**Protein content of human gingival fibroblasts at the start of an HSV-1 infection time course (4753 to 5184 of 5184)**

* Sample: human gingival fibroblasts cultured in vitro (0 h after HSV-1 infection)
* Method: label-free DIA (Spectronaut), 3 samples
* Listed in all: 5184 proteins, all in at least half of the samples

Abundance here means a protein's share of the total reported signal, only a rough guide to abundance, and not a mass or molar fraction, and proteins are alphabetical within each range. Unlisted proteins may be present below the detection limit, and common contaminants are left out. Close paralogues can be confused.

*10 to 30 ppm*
gene or accession	protein name
A8K9B2	L-2-hydroxyglutarate dehydrogenase, mitochondrial
AGPAT4	1-acyl-sn-glycerol-3-phosphate acyltransferase delta
AKAP13	A-kinase anchor protein 13
ANKIB1	Ankyrin repeat and IBR domain-containing protein 1
AOX1	Aldehyde oxidase
ARHGAP21	Rho GTPase-activating protein 21
ARID1A	AT-rich interactive domain-containing protein 1A
ATP8B2	Phospholipid-transporting ATPase ID
ATRN	Attractin
B2R6I6	Stanniocalcin-1
B2R713	TRMT1-like protein
B2R892	Creatine kinase
B2RAG9	Mediator of RNA polymerase II transcription subunit 1
B2RAQ5	Mitochondrial fission regulator
B2RC53	Alpha-(1,3)-fucosyltransferase
B3KR97	Low density lipoprotein receptor adapter protein 1
B3KY37	cDNA FLJ46766 fis, clone TRACH3024671, highly similar to Squamous cell carcinoma antigen recognized by T-cells 2
B4DGK8	cDNA FLJ57723, moderately similar to Protein-tyrosine phosphatase mitochondrial 1, mitochondrial
B4DNS6	cDNA FLJ54278, highly similar to SPARC-like protein 1
B4DSD4	cDNA FLJ58856
B4DYU3	cDNA FLJ57235, highly similar to Aldehyde dehydrogenase 1A3
B4E218	Unconventional myosin-XIX
B7Z1W6	DNA-directed RNA polymerase subunit beta
CASKIN2	Caskin-2
CCDC132	CCDC132 protein
CISD1	CDGSH iron-sulfur domain-containing protein 1
COL5A2	Collagen type V alpha 2 chain
CRACR2A	EF-hand calcium-binding domain-containing protein 4B
CWC22	Pre-mRNA-splicing factor CWC22 homolog
CYP7B1	Cytochrome P450 7B1
DMXL1	DmX-like protein 1
DNAJC17	DnaJ homolog subfamily C member 17
EHMT1	Euchromatic histone lysine methyltransferase 1
EIF4EBP1	Eukaryotic translation initiation factor 4E-binding protein 1
FAM98C	Family with sequence similarity 98, member C
FMNL2	Formin like 2
GPR180	Integral membrane protein GPR180
GTF3C5	General transcription factor 3C polypeptide 5
HAUS6	HAUS augmin like complex subunit 6
IFT122	Intraflagellar transport protein 122 homolog
IGF2	Insulin-like growth factor 2
IGFBP3	Insulin-like growth factor-binding protein 3
ITPR1	Inositol 1,4,5-trisphosphate receptor
JMJD6	Bifunctional arginine demethylase and lysyl-hydroxylase JMJD6
JUNB	Transcription factor JunB
KATNB1	Katanin p80 WD40 repeat-containing subunit B1
LENG8	Leukocyte receptor cluster member 8
LMF1	Lipase maturation factor 1
LZTR1	Leucine-zipper-like transcriptional regulator 1
MAP3K6	Mitogen-activated protein kinase kinase kinase 6
MAPRE2	Microtubule associated protein RP/EB family member 2
MED30	Mediator of RNA polymerase II transcription subunit 30
METTL2A	tRNA N(3)-cytidine methyltransferase METTL2A
MFSD8	Major facilitator superfamily domain containing 8
MICU2	Calcium uptake protein 2, mitochondrial
MRPL32	Large ribosomal subunit protein bL32m
MTFMT	Methionyl-tRNA formyltransferase, mitochondrial
MTX3	Metaxin-3
Nfasc	Nfasc
NHS	Actin remodeling regulator NHS
NOC4L	Nucleolar complex protein 4 homolog
NOL10	Nucleolar protein 10
P3H2	Prolyl 3-hydroxylase 2
P4HTM	Transmembrane prolyl 4-hydroxylase
PHKA2	Phosphorylase b kinase regulatory subunit alpha, liver isoform
PLD2	Phospholipase D2
PLEKHM2	Pleckstrin homology domain-containing family M member 2
PPTC7	Protein phosphatase PTC7 homolog
PTGS2	Prostaglandin G/H synthase 2
RANBP6	Ran-binding protein 6
RAPGEF1	CRK SH3-binding GNRP
RBM27	RNA-binding protein 27
RBM42	RNA-binding protein 42
RELB	Transcription factor RelB
RPRD2	Regulation of nuclear pre-mRNA domain-containing protein 2
SACS	Sacsin
SH2D5	SH2 domain-containing protein 5
SLC26A2	Sulfate transporter
SMAD1	Mothers against decapentaplegic homolog 1
SMARCAD1	SWI/SNF-related matrix-associated actin-dependent regulator of chromatin subfamily A containing DEAD/H box 1
SPEN	Msx2-interacting protein
SSNA1	Microtubule nucleation factor SSNA1
TAPBPL	Tapasin-related protein
TNFAIP8	Tumor necrosis factor alpha-induced protein 8
TWSG1	Twisted gastrulation protein homolog 1
USP25	ubiquitinyl hydrolase 1
VARS2	Valine--tRNA ligase
WDFY3	WD repeat and FYVE domain-containing protein 3
WDR7	WDR7 protein
WIZ	Protein Wiz
ZGPAT	Zinc finger CCCH-type with G patch domain-containing protein
ZYG11B	ZYG11B

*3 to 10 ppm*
gene or accession	name
A0A140VKH3	Testis tissue sperm-binding protein Li 90mP
A0A1U9X7F5	C6orf47
A0A1U9X8U3	WD repeat-containing protein 46
A8K3J8	GTP-binding protein
A8K4A5	Atrial natriuretic peptide receptor 3
A8K4E0	Ly6/PLAUR domain-containing protein 3
A8K4V6	EKC/KEOPS complex subunit TPRKB
A8K5D9	Anillin
A8K669	Legumain
A8K6J9	RNA helicase
A8K8D3	Sentrin-specific protease 8
A8K8G8	cDNA FLJ75219
AAR2	Protein AAR2 homolog
ACAD10	Acyl-CoA dehydrogenase family member 10
ADAMTS1	A disintegrin and metalloproteinase with thrombospondin motifs 1
AFF4	AF4/FMR2 family member 4
AGAP3	Arf-GAP with GTPase, ANK repeat and PH domain-containing protein 3
AGFG2	Arf-GAP domain and FG repeat-containing protein 2
AKAP9	A-kinase anchoring protein 9
ANAPC5	Anaphase-promoting complex subunit 5
ANKRD54	Ankyrin repeat domain-containing protein 54
AP4E1	AP-4 complex subunit epsilon-1
AP5B1	AP-5 complex subunit beta-1
APOBEC3G	DNA dC->dU-editing enzyme APOBEC-3G
APOO	MICOS complex subunit
ARHGAP23	Rho GTPase activating protein 23
ARHGEF10L	Rho guanine nucleotide exchange factor 10-like protein
ATP11A	Phospholipid-transporting ATPase
AZI1	5-azacytidine induced 1
B0I1S0	Cytoplasmic dynein 2 heavy chain 1
B2R748	Interleukin-1 receptor-associated kinase-like 2
B2R7T5	cDNA, FLJ93595
B2R8Y9	Tissue factor pathway inhibitor
B2R9B4	cDNA, FLJ94314, highly similar to Homo sapiens FOS-like antigen 1 (FOSL1), mRNA
B2R9M7	Protein kinase C epsilon type
B2R9Y1	NAD(P)H oxidoreductase RTN4IP1, mitochondrial
B2RAD8	Protein argonaute-1
B2RAH2	Sodium/hydrogen exchanger
B2RAL3	cDNA, FLJ94988, highly similar to Homo sapiens protein phosphatase 2 (formerly 2A), regulatory subunit B'', alpha (PPP2R3A), mRNA
B2RCD8	cDNA, FLJ96012, highly similar to Homo sapiens interferon regulatory factor 2 binding protein 1 (IRF2BP1), mRNA
B2RDV7	tRNA-dihydrouridine(47) synthase
B3GLCT	Beta-1,3-glucosyltransferase
B3KN49	cDNA FLJ13562 fis, clone PLACE1008080, highly similar to Homo sapiens hexamethylene bis-acetamide inducible 1 (HEXIM1), mRNA
B3KN76	Vacuolar fusion protein MON1 homolog
B3KNL6	cDNA FLJ14879 fis, clone PLACE1003353, highly similar to Breast cancer anti-estrogen resistance protein 3
B3KNW3	cDNA FLJ30571 fis, clone BRAWH2006044, highly similar to Intraflagellar transport 140 homolog
B3KR56	Angiomotin-like protein 2
B3KTQ1	Protein salvador homolog 1
B3KUG0	cDNA FLJ39778 fis, clone SPLEN2001710, highly similar to Kelch domain-containing protein 4
B3KUL5	Oxysterol-binding protein
B3KUP5	cDNA FLJ40350 fis, clone TESTI2033441, highly similar to Probable ATP-dependent helicase LGP2
B3KY43	cDNA FLJ46798 fis, clone TRACH3031660, highly similar to cAMP-dependent protein kinase type II-beta regulatory subunit
B4DE59	Junction plakoglobin
B4DE63	cDNA FLJ54592, highly similar to Spermine oxidase
B4DES6	Zinc finger protein 512
B4DFU0	Protein lin-54 homolog
B4DGH7	cDNA FLJ58169, highly similar to Anaphase-promoting complex subunit 2 (APC2)(Cyclosome subunit 2)
B4DGR6	cDNA FLJ57049, highly similar to WD repeat protein 19
B4DL81	CDP-diacylglycerol--glycerol-3-phosphate 3-phosphatidyltransferase
B4DLF8	cDNA FLJ60295, highly similar to Retinoblastoma-binding protein 5
B4DLG2	cDNA FLJ58196, highly similar to Zinc finger CCCH domain-containing protein 11A
B4DLV6	cDNA FLJ57163, moderately similar to Smad nuclear-interacting protein 1
B4DP77	28S ribosomal protein S10, mitochondrial
B4DP94	cDNA FLJ59828, highly similar to Regulator of G-protein signaling 19
B4DR59	cDNA FLJ57568, highly similar to Homo sapiens pleckstrin homology domain containing, family M member 1, mRNA
B4DS52	cDNA FLJ56237, highly similar to Homo sapiens thioredoxin domain containing 15 (TXNDC15), mRNA
B4DTK7	cDNA FLJ61387, highly similar to Homo sapiens conserved nuclear protein NHN1 (NHN1), mRNA
B4DWB1	Protein arginine N-methyltransferase 3
B4DWJ9	Protein CUSTOS
B4DWN4	Nuclear envelope phosphatase-regulatory subunit 1
B4DY46	cDNA FLJ53447, highly similar to Syntaxin-binding protein 2
B4DYN8	Interferon-induced protein 44
B4E0W3	Signal-induced proliferation-associated protein 1
B4E3E1	cDNA FLJ56213, highly similar to Adapter-relatedprotein complex 1 gamma- 2 subunit
B4E3G4	Mediator of RNA polymerase II transcription subunit 23
B7Z1V4	4-aminobutyrate aminotransferase, mitochondrial
B7Z488	cDNA FLJ54331
B7Z5U5	mRNA (2'-O-methyladenosine-N(6)-)-methyltransferase
B7Z695	cDNA FLJ52742, highly similar to Periphilin-1
BAG1	BAG family molecular chaperone regulator 1
BAIAP2L1	BAR/IMD domain-containing adapter protein 2-like 1
BAZ2A	Bromodomain adjacent to zinc finger domain protein 2A
BLTP3B	Bridge-like lipid transfer protein family member 3B
BMPR1A	Receptor protein serine/threonine kinase
BNIP3	BCL2 interacting protein 3
BRD3	Bromodomain-containing protein 3 short isoform
BRI3BP	BRI3-binding protein
BSDC1	BSD domain-containing protein 1
C2orf76	UPF0538 protein C2orf76
C9orf21	C9orf21 protein
CACUL1	CDK2-associated and cullin domain-containing protein 1
CCDC134	Coiled-coil domain-containing protein 134
CCDC51	Mitochondrial potassium channel
CCDC92	Coiled-coil domain-containing protein 92
CCL2	C-C motif chemokine 2
CCN5	CCN family member 5
CCNB1	G2/mitotic-specific cyclin-B1
CDK12	Cyclin-dependent kinase 12
CDR2L	Cerebellar degeneration-related protein 2-like
CHAMP1	Chromosome alignment-maintaining phosphoprotein 1
CHCHD5	Coiled-coil-helix-coiled-coil-helix domain-containing protein 5
CHD1	Chromodomain helicase DNA binding protein 1
CHD8	DNA helicase
CLCN6	H(+)/Cl(-) exchange transporter 6
COBLL1	Cordon-bleu WH2 repeat protein like 1
COIL	Coilin
COL2A1	Collagen alpha-1(II) chain
COQ9	Ubiquinone biosynthesis protein
CXCL1	Growth-regulated alpha protein
CXCL8	Multifunctional fusion protein
DCP1A	5'-(N(7)-methylguanosine 5'-triphospho)-[mRNA] hydrolase
DCP1B	Decapping mRNA 1B
DDX28	Probable ATP-dependent RNA helicase DDX28
DHTKD1	2-oxoadipate dehydrogenase complex component E1
DICER1	Endoribonuclease Dicer
DIP2C	Disco interacting protein 2 homolog C
DNAJC21	DnaJ homolog subfamily C member 21
DOCK4	Dedicator of cytokinesis protein 4
DPY19L3	Protein C-mannosyl-transferase DPY19L3
E9KL49	Diacylglycerol kinase
ECSIT	Evolutionarily conserved signaling intermediate in Toll pathway, mitochondrial
EIF1AD	Probable RNA-binding protein EIF1AD
ELL	RNA polymerase II elongation factor ELL
EP400	E1A-binding protein p400
EPHB4	Ephrin type-B receptor 4
ERCC5	ERCC excision repair 5, endonuclease
ERO1B	Endoplasmic reticulum oxidoreductase 1 beta
ESF1	ESF1 homolog
EVA1B	Protein eva-1 homolog B
FADD	FAS-associated death domain protein
FAM107B	Protein FAM107B
FAM111A	FAM111 trypsin like peptidase A
FAM20B	Glycosaminoglycan xylosylkinase
FAM234A	Protein FAM234A
FAM40B	Family with sequence similarity 40, member B
FARP2	FERM, ARHGEF and pleckstrin domain-containing protein 2
FBXL8	F-box/LRR-repeat protein 8
FBXO28	F-box only protein 28
FOXK1	Forkhead box protein K1
FOXO3A	FOXO3A-short
FPGS	Folylpolyglutamate synthase, mitochondrial
GORASP1	Golgi reassembly stacking protein 1
GRB10	Growth factor receptor-bound protein 10
GRINL1A	Alternative protein GRINL1A
GSTM4	Glutathione S-transferase Mu 4
GUF1	Translation factor GUF1, mitochondrial
GXYLT1	Glucoside xylosyltransferase 1
HACD4	Very-long-chain (3R)-3-hydroxyacyl-CoA dehydratase 4
HACE1	E3 ubiquitin-protein ligase HACE1
HEMK2	Methyltransferase HEMK2
HERC5	E3 ISG15--protein ligase HERC5
HERPUD1	Homocysteine-inducible endoplasmic reticulum stress-inducible ubiquitin-like domain member 1 isoform 1
HLA-F	HLA class I histocompatibility antigen, alpha chain F
HMGA2	High mobility group AT-hook 2
HPS5	BLOC-2 complex member HPS5
HYI	Putative hydroxypyruvate isomerase
HYPK	Huntingtin-interacting protein K
IL7R	Interleukin-7 receptor subunit alpha
INTS4	Integrator complex subunit 4
INTS7	Integrator complex subunit 7
IQSEC2	IQ motif and Sec7 domain ArfGEF 2
IRS1	Insulin receptor substrate 1
KAT7	Histone acetyltransferase
KCTD9	BTB/POZ domain-containing protein KCTD9
KIF11	Kinesin-like protein
KIF15	Kinesin-like protein KIF15
KIF3A	Kinesin-like protein
KIF3B	Kinesin-like protein KIF3B
KIF4A	Chromosome-associated kinesin KIF4A
KLHL42	Kelch-like protein 42
LAMA1	Laminin subunit alpha-1
LMBRD1	Lysosomal cobalamin transport escort protein LMBD1
LPGAT1	Acyl-CoA:lysophosphatidylglycerol acyltransferase 1
LRRC42	Leucine-rich repeat-containing protein 42
LZTS2	Leucine zipper putative tumor suppressor 2
MADD	MAP kinase-activating death domain protein
MARCKSL1	MARCKS-related protein
MAST2	Non-specific serine/threonine protein kinase
MB2	Metastasis related protein
MDK	Midkine
MED12	Mediator complex subunit 12
MED16	Mediator of RNA polymerase II transcription subunit 16
MED21	Mediator of RNA polymerase II transcription subunit 21
MED31	Mediator of RNA polymerase II transcription subunit 31
MFSD12	Major facilitator superfamily domain-containing protein 12
MICALL1	MICAL-like protein 1
MICALL2	MICAL-like protein 2
MLYCD	Malonyl-CoA decarboxylase, mitochondrial
MOCS3	Adenylyltransferase and sulfurtransferase MOCS3
MRTFA	Myocardin related transcription factor A
MTMR12	Myotubularin-related protein 12
NAA80	N-alpha-acetyltransferase 80
NCOR1	Nuclear receptor corepressor 1
NEK3	Serine/threonine-protein kinase Nek3
NHSL3	NHS-like protein 3
NMES1	Normal mucosa of esophagus-specific gene 1 protein
NOCT	Nocturnin
NOL6	Nucleolar protein 6
NOP9	NOP9 nucleolar protein
NOTCH3	Notch receptor 3
NR2C2AP	Nuclear receptor 2C2-associated protein
NR4A3	Nuclear receptor subfamily 4 group A member 3
NSMCE3	Non-structural maintenance of chromosomes element 3 homolog
NYREN18	NEDD8 ultimate buster 1
O43831	NFX.1
OSMR	Oncostatin-M-specific receptor subunit beta
OXSM	3-oxoacyl-[acyl-carrier-protein] synthase, mitochondrial
PANK2	Pantothenate kinase 2, mitochondrial
PARP10	Poly [ADP-ribose] polymerase
PBLD	MAWD binding protein, isoform CRA_d
PDZD11	PDZ domain-containing protein 11
PHACTR2	Phosphatase and actin regulator
PHACTR4	Phosphatase and actin regulator 4
PHF14	PHD finger protein 14
PHF6	PHD finger protein 6
PIGH	Phosphatidylinositol glycan anchor biosynthesis class H
PLAT	T-plasminogen activator
PLXNA3	Plexin-A3
PLXND1	Plexin-D1
POLR2I	RNA polymerase II subunit I
PREX1	Phosphatidylinositol 3,4,5-trisphosphate-dependent Rac exchanger 1 protein
PRKAB2	5'-AMP-activated protein kinase subunit beta-2
PRSS12	Neurotrypsin
PRUNE2	Protein prune homolog 2
PSEN2	Presenilin
PSTPIP2	Proline-serine-threonine phosphatase interacting protein 2 isoform 3
PTER	N-acetyltaurine hydrolase
PTPN13	Tyrosine-protein phosphatase non-receptor type 13
Q59GM9	Alpha-1,4 glucan phosphorylase
QRSL1	Glutamyl-tRNA(Gln) amidotransferase subunit A, mitochondrial
RAB28	Ras-related protein Rab-28
RABGAP1L	Rab GTPase-activating protein 1-like
RANBP10	Ran-binding protein 10
RB1CC1	RB1-inducible coiled-coil protein 1
RBBP6	E3 ubiquitin-protein ligase RBBP6
RBM4B	RNA-binding protein 4B
RBMX2	RNA-binding motif protein, X-linked 2
RHOQ	Rho-related GTP-binding protein RhoQ
RIOK2	Serine/threonine-protein kinase RIO2
RIT1	small monomeric GTPase
RNF167	E3 ubiquitin-protein ligase RNF167
ROBO1	ROBO1 protein
ROGDI	Protein rogdi homolog
RRP8	Ribosomal RNA-processing protein 8
RTF2	Replication termination factor 2
SAAL1	Protein SAAL1
SCOC	Short coiled-coil protein
SDE2	Splicing regulator SDE2
SEC22A	Vesicle-trafficking protein SEC22a
SECISBP2L	Selenocysteine insertion sequence-binding protein 2-like
SESN2	Sestrin-2
SGPP1	Sphingosine-1-phosphate phosphatase 1
SH3RF1	E3 ubiquitin-protein ligase SH3RF1
SHROOM1	Shroom family member 1
SIDT2	SID1 transmembrane family member 2
SLC15A3	Solute carrier family 15 member 3
SLC25A32	Solute carrier family 25 member 32
SLC35E1	Solute carrier family 35 member E1
SLC9A6	Sodium/hydrogen exchanger
SMG1	Non-specific serine/threonine protein kinase
SOWAHC	Ankyrin repeat domain-containing protein SOWAHC
Sp1	Specificity protein 1
SPAST	Spastin
SPATS2	Spermatogenesis-associated serine-rich protein 2
SPIRE1	Protein spire homolog 1
SPON1	Spondin-1
STK11IP	Serine/threonine-protein kinase 11-interacting protein
STXBP4	Syntaxin binding protein 4
SYNE2	Nesprin-2
TAF6	Transcription initiation factor TFIID subunit 6
TANC2	Tetratricopeptide repeat, ankyrin repeat and coiled-coil containing 2
TARBP1	tRNA (guanosine(18)-2'-O)-methyltransferase TARBP1
TBPL1	TATA box-binding protein-like 1
TECPR1	Tectonin beta-propeller repeat-containing protein 1
TERF2	Telomeric repeat binding factor 2
TFPI2	Tissue factor pathway inhibitor 2
THADA	tRNA (32-2'-O)-methyltransferase regulator THADA
TLE4	TLE family member 4, transcriptional corepressor
TLR3	Toll-like receptor 3
TMEM129	E3 ubiquitin-protein ligase TM129
TMEM161A	Transmembrane protein 161A
TMEM179B	Transmembrane protein 179B
TMLHE	Trimethyllysine dioxygenase, mitochondrial
TNFRSF10B	Tumor necrosis factor receptor superfamily member 10B
TRPM7	Non-specific serine/threonine protein kinase
TRPV2	Transient receptor potential cation channel subfamily V member 2
TRRAP	Transformation/transcription domain associated protein
TSC22D2	TSC22 domain family protein 2
TSPAN14	Tetraspanin
TTF2	Transcription termination factor 2
TTI2	TELO2 interacting protein 2
TUBGCP5	Gamma-tubulin complex component
TUBGCP6	TUBGCP6 protein
UBE2S	Ubiquitin-conjugating enzyme E2 S
UNC93B1	Protein unc-93 homolog B1
UNK	RING finger protein unkempt homolog
UQCC2	Ubiquinol-cytochrome c reductase complex assembly factor 2
UQCR10	Cytochrome b-c1 complex subunit 9
URLC10	Up-regulated in lung cancer 10
UROS	Uroporphyrinogen-III synthase
USP28	Ubiquitin carboxyl-terminal hydrolase 28
USP9Y	Ubiquitin carboxyl-terminal hydrolase 9Y
UXS1	UDP-glucuronate decarboxylase
VANGL1	Vang-like protein 1
VEGFC	Vascular endothelial growth factor C
YRDC	Threonylcarbamoyl-AMP synthase
YY1	Transcriptional repressor protein YY1
ZC3H13	Zinc finger CCCH-type containing 13
ZC3H4	Zinc finger CCCH domain-containing protein 4
ZFAND5	AN1-type zinc finger protein 5
ZMAT2	Zinc finger matrin-type protein 2
ZMYM3	Zinc finger MYM-type containing 3
ZNF609	ZNF609 protein
ZNF804A	ZNF804A protein

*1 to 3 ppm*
id	protein name
A8K2S5	Monoacylglycerol lipase ABHD2
ADAMTSL4	ADAMTS like 4
B4DEI5	cDNA FLJ56657
B4DLZ1	cDNA FLJ56574, highly similar to GEM-interacting protein
B7Z3J7	Integrator complex subunit 9
BOD1L1	Biorientation of chromosomes in cell division 1 like 1
CKAP2	Cytoskeleton associated protein 2
ETNK1	ethanolamine kinase
EVI5L	EVI5-like protein
FAM210B	Protein FAM210B, mitochondrial
FOSL2	Fos-related antigen 2
HERC2	E3 ubiquitin-protein ligase HERC2
LOXL3	Lysyl oxidase homolog
MAGI3	Membrane-associated guanylate kinase, WW and PDZ domain-containing protein 3
MICOS13	MICOS complex subunit MIC13
OTUD7B	OTU domain-containing protein 7B
P2RX7	P2X purinoceptor
PLEKHA4	Pleckstrin homology domain-containing family A member 4
Q9P0C9	HSPC107
SIN3B	SIN3 transcription regulator family member B
SLC27A3	Long-chain fatty acid transport protein 3
TENT4B	Terminal nucleotidyltransferase 4B
TEPSIN	AP-4 complex accessory subunit Tepsin

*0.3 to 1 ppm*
symbol	protein name
ANO8	Anoctamin-8
HMGN3	High mobility group nucleosome-binding domain-containing protein 3
SOS1	SOS1